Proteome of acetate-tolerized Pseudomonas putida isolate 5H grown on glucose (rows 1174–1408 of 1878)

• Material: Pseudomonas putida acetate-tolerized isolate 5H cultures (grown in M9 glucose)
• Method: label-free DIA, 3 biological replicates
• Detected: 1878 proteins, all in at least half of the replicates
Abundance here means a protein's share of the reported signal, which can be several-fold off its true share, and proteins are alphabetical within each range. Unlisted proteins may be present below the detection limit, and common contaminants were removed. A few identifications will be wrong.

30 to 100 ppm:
• Acetoin dehydrogenase, dihydrolipoamide acetyltransferase component (acoC)
• 2,3-butanediol dehydrogenase (adh)
• Agmatine deiminase (aguA)
• Sigma factor algU regulatory protein AlgN (algN)
• HtrA-like protease AlgW (algW)
• Beta-lactamase (ampC)
• Anhydro-N-acetylmuramic acid kinase (anmK)
• Protein ApaG (apaG)
• Bis(5'-nucleosyl)-tetraphosphatase, symmetrical (apaH)
• Probable M18 family aminopeptidase 2 (apeB)
• 3-dehydroquinate dehydratase 1 (aroQ1)
• Arginine N-succinyltransferase (aruF)
• Adenosylmethionine-8-amino-7-oxononanoate aminotransferase (bioA)
• Malonyl-[acyl-carrier protein] O-methyltransferase (bioC)
• Biotin biosynthesis protein BioH (bioH)
• Phosphatidate cytidylyltransferase (cdsA)
• Chemotaxis protein CheV (cheV-3)
• Purine-binding chemotaxis protein CheW (cheW)
• Dephospho-CoA kinase (coaE)
• Precorrin-2 C20-methyltransferase (cobI)
• Cob(I)alamin adenosyltransferase (cobO)
• Cytosine deaminase (codA)
• DNA-binding response regulator ColR (colR)
• Type 1 pili usher pathway chaperone CsuC (csuC)
• 3'(2'),5'-bisphosphate nucleotidase (cysQ)
• Diaminopimelate epimerase (dapF)
• Probable GTP-binding protein EngB (engB)
• D-erythrose-4-phosphate dehydrogenase (epd)
• Carboxylesterase (estB)
• Carboxylesterase (estC)
• Ferric siderophore transport system, inner membrane protein ExbD (exbD)
• Peptidyl-prolyl cis-trans isomerase (fkpB)
• Flagellum-specific ATP synthase FliI (fliI)
• DNA-binding response regulator GacA (gacA)
• Aspartyl/glutamyl-tRNA(Asn/Gln) amidotransferase subunit C (gatC)
• Glycine dehydrogenase (decarboxylating) 2 (gcvP2)
• Phosphoheptose isomerase (gmhA)
• Guanylate kinase (gmk)
• Ferrochelatase (hemH)
• HTH-type transcriptional regulator HexR (hexR)
• Phosphoribosyl-AMP cyclohydrolase (hisI)
• 4-hydroxyphenylpyruvate dioxygenase (hpd)
• ATP-dependent helicase HrpB (hrpB)
• Type I restriction-modification system, S subunit (hsdS)
• Integration host factor subunit beta (ihfB)
• Geranyltranstransferase (ispA)
• Dihydrolipoyl dehydrogenase (lpdV)
• UDP-3-O-acylglucosamine N-acyltransferase (lpxD)
• 7-methyl-GTP pyrophosphatase (maf-2)
• Transcriptional activator MetR (metR-1)
• Transcriptional regulator MexT (mexT)
• Probable septum site-determining protein MinC (minC)
• Membrane-bound lytic murein transglycosylase B (mltB)
• Large-conductance mechanosensitive channel (mscL)
• UDP-N-acetylenolpyruvoylglucosamine reductase (murB)
• UDP-N-acetylglucosamine--N-acetylmuramyl-(pentapeptide) pyrophosphoryl-undecaprenol N-acetylglucosamine transferase (murG)
• DNA mismatch repair protein MutL (mutL)
• Probable nicotinate-nucleotide adenylyltransferase (nadD)
• NADH-quinone oxidoreductase subunit A (nuoA)
• NADH dehydrogenase I, E subunit (nuoE)
• NADH-quinone oxidoreductase subunit H (nuoH)
• NADH dehydrogenase I, L subunit (nuoL)
• Glucans biosynthesis glucosyltransferase H (opgH)
• 3-carboxy-cis,cis-muconate cycloisomerase (pcaB)
• 4-carboxymuconolactone decarboxylase (pcaC)
• Quinoprotein alcohol dehydrogenase PedE (pedE)
• Cytochrome b (petB)
• Poly(3-hydroxyalkanoate) polymerase 2 (phaC)
• Histidine kinase (phoQ)
• Phosphate-specific transport system accessory protein PhoU (phoU)
• Type IV pili response regulator PilH (pilH)
• Alginate biosynthesis protein PprA (pprA)
• Uncharacterized protein (PP_0019)
• Uncharacterized protein (PP_0020)
• Metallo-beta-lactamase family protein (PP_0052)
• Dodecin flavoprotein (PP_0086)
• Lipoprotein, putative (PP_0139)
• ABC transporter, ATP-binding protein, putative (PP_0196)
• Response regulator (PP_0215)
• Cysteine ABC transporter, permease protein, putative (PP_0226)
• Serine acetyltransferase (PP_0228)
• Serine/threonine protein kinase (PP_0347)
• Polyamine-transporting ATPase (PP_0411)
• Oxidoreductase, short chain dehydrogenase/reductase family (PP_0488)
• Formate dehydrogenase, iron-sulfur subunit (PP_0490)
• dTDP-4-rhamnose reductase-related protein (PP_0500)
• ISPpu15, transposase Orf2 (PP_0637)
• Uncharacterized protein (PP_0695)
• Renalase (PP_0742)
• Thymidine phosphorylase (PP_0788)
• Porin, putative (PP_0799)
• Sigma-54 dependent transcriptional regulator (PP_0807)
• Phosphate ABC transporter, periplasmic phosphate-binding protein, putative (PP_0824)
• Glycine betaine/carnitine/choline ABC transporter, ATP-binding protein, putative (PP_0868)
• Dipeptide ABC transporter, periplasmic peptide-binding protein (PP_0884)
• DUF541 domain-containing protein (PP_0886)
• ATPase (PP_0919)
• Acyl-CoA dehydrogenase (PP_0925)
• Sugar ABC transporter, permease protein (PP_1017)
• Putative glucose-6-phosphate 1-epimerase (PP_1020)
• Sigma-54 dependent response regulator (PP_1066)
• Uncharacterized protein (PP_1120)
• OmpA family protein (PP_1122)
• OmpA family protein (PP_1128)
• Dienelactone hydrolase family protein (PP_1184)
• HIT domain-containing protein (PP_1207)
• Probable transcriptional regulatory protein PP_1214 (PP_1214)
• Transcriptional regulator, LysR family (PP_1262)
• Small-conductance mechanosensitive channel (PP_1353)
• Low-affinity inorganic phosphate transporter (PP_1373)
• NAD-binding protein, putative (PP_1392)
• Uncharacterized protein (PP_1397)
• DUF4917 domain-containing protein (PP_1406)
• Enoyl-CoA hydratase/isomerase family protein (PP_1412)
• Proteinase inhibitor I42 chagasin domain-containing protein (PP_1442)
• MutT/nudix family protein (PP_1453)
• Nucleoprotein/polynucleotide-associated enzyme (PP_1658)
• DUF2066 domain-containing protein (PP_1666)
• DnaA family protein (PP_1668)
• Sodium-solute symporter/sensory box histidine kinase/response regulator, putative (PP_1695)
• Uncharacterized protein (PP_1788)
• Glycosyl transferase, group 2 family protein (PP_1793)
• Glutamine amidotransferase, class I (PP_1842)
• ISPpu8, transposase (PP_1865)
• MotA/TolQ/ExbB proton channel family protein (PP_1898)
• Endolytic murein transglycosylase (PP_1918)
• Deoxyribonuclease, TatD family (PP_1967)
• Transcriptional regulator, TetR family (PP_1968)
• Bacteriocin production protein (PP_1999)
• DUF2797 domain-containing protein (PP_2016)
• MOSC domain-containing protein (PP_2129)
• Response regulator (PP_2165)
• Uncharacterized protein (PP_2223)
• Multicomponent potassium-proton antiporter, subunit A/B, putative (PP_2230)
• Hydrolase, isochorismatase family (PP_2233)
• CHAD domain-containing protein (PP_2307)
• Conserved domain protein (PP_2323)
• Phytochrome family protein, putative (PP_2356)
• YqcI/YcgG family protein (PP_2389)
• Transcriptional regulator, LysR family (PP_2436)
• SPOR domain-containing protein (PP_2449)
• Glutathione S-transferase family protein (PP_2474)
• GAF domain/GGDEF domain protein (PP_2505)
• Trans-aconitate methyltransferase, putative (PP_2545)
• Alcohol dehydrogenase, zinc-containing (PP_2827)
• Carbon-nitrogen hydrolase family protein (PP_3019)
• PIN like domain-containing protein (PP_3067)
• Glycosyl transferase, group 2 family protein (PP_3140)
• Universal stress protein family (PP_3156)
• 2-ketogluconate transporter, putative (PP_3377)
• DUF1652 domain-containing protein (PP_3504)
• Oxidoreductase, short chain dehydrogenase/reductase family (PP_3547)
• Transcriptional regulator, GntR family (PP_3603)
• Sulfonate ABC transporter, periplasmic sulfonate-binding protein, putative (PP_3636)
• Monooxygenase subunit, putative (PP_3644)
• OLD protein-like TOPRIM domain-containing protein (PP_3680)
• Glutathione S-transferase family protein (PP_3742)
• Hydrolase, isochorismatase family (PP_3806)
• Uncharacterized protein (PP_3909)
• Glycosyl transferase, putative (PP_3997)
• Acetyltransferase, GNAT family (PP_4018)
• Enoyl-CoA hydratase/isomerase family protein (PP_4030)
• Malto-oligosyltrehalose trehalohydrolase (PP_4051)
• Glycosyl hydrolase, putative (PP_4053)
• Enoyl-CoA hydratase, putative (PP_4066)
• Transcriptional regulator, GntR family (PP_4197)
• Lipoprotein, putative (PP_4199)
• Aminotransferase, class V (PP_4214)
• Non-ribosomal peptide synthetase (PP_4221)
• SyrP protein, putative (PP_4222)
• Transcriptional regulator, TetR family (PP_4295)
• Transcriptional regulator, AsnC family (PP_4308)
• Peptidyl-prolyl cis-trans isomerase (PP_4313)
• Phenazine biosynthesis protein, PhzF family (PP_4315)
• Sensor histidine kinase/response regulator (PP_4363)
• Anti-sigma F factor antagonist, putative (PP_4364)
• Topoisomerase II (PP_4476)
• Basic amino acid ABC transporter, ATP-binding protein (PP_4483)
• Sua5/YciO/YrdC/YwlC family protein (PP_4499)
• Transcriptional regulator, LysR family (PP_4539)
• Cystathionine gamma-synthase, putative (PP_4594)
• Oxidoreductase, short-chain dehydrogenase/reductase family (PP_4632)
• SMc04008-like domain-containing protein (PP_4633)
• Metallopeptidase, zinc binding (PP_4657)
• OmpA family protein (PP_4669)
• DUF2076 domain-containing protein (PP_4770)
• MaoC domain protein (PP_4817)
• Azurin (PP_4870)
• Lipoprotein, putative (PP_4961)
• DUF924 domain-containing protein (PP_5039)
• ParA family protein (PP_5070)
• dITP/XTP pyrophosphatase (PP_5100)
• Aldehyde dehydrogenase (PP_5120)
• NRDE family protein (PP_5144)
• Lipoprotein, putative (PP_5165)
• 5-formyltetrahydrofolate cyclo-ligase (PP_5203)
• Oxidoreductase, iron-sulfur-binding (PP_5212)
• Hydrolase, haloacid dehalogenase-like family (PP_5231)
• Ubiquinone biosynthesis accessory factor UbiK (PP_5235)
• Amidohydrolase 3 domain-containing protein (PP_5252)
• Oxidoreductase, putative (PP_5273)
• (S)-ureidoglycine aminohydrolase cupin domain-containing protein (PP_5279)
• Metal ion transporter, putative (PP_5322)
• Putative glucose-6-phosphate 1-epimerase (PP_5332)
• Acetyltransferase, GNAT family (PP_5345)
• Ribosomal protein L11 methyltransferase (prmA)
• Phosphatidylserine decarboxylase proenzyme (psd)
• Phosphotransferase system, nitrogen regulatory IIA protein (ptsN)
• 7-cyano-7-deazaguanine synthase (queC)
• Ribose ABC transporter, periplasmic ribose-binding protein (rbsB)
• ATP-dependent DNA helicase RecG (recG)
• ATP-dependent RNA helicase RhlB (rhlB)
• Ribosome maturation factor RimM (rimM)
• Ribosomal RNA large subunit methyltransferase G (rlmG)
• Oxidoreductase Rmd (rmd)
• Ribonuclease 3 (rnc)
• Small ribosomal subunit biogenesis GTPase RsgA (rsgA)
• Holliday junction branch migration complex subunit RuvB (ruvB)
• FAD assembly factor SdhE (sdhE)
• Selenide, water dikinase (selD)
• SsrA-binding protein (smpB)
• Superoxide dismutase (sodA)
• Stringent starvation protein B (sspB)
• 5'-nucleotidase SurE (surE)
• Taurine ABC transporter, periplasmic taurine-binding protein (tauA)
• Alpha-ketoglutarate-dependent taurine dioxygenase (tauD)
• Acyl-CoA thioesterase II (tesB)
• Glycine oxidase (thiO)
• Biopolymer transport protein TolR (tolR)
• N-(5'-phosphoribosyl)anthranilate isomerase (trpF)
• Thioredoxin 2 (trxC)
• Toluene tolerance ABC efflux transporter, permease (ttg2B)
• 2-octaprenyl-3-methyl-6-methoxy-1,4-benzoquinol hydroxylase (ubiF)
• Xanthine dehydrogenase, XdhB subunit (xdhB)
• Exodeoxyribonuclease 7 small subunit (xseB)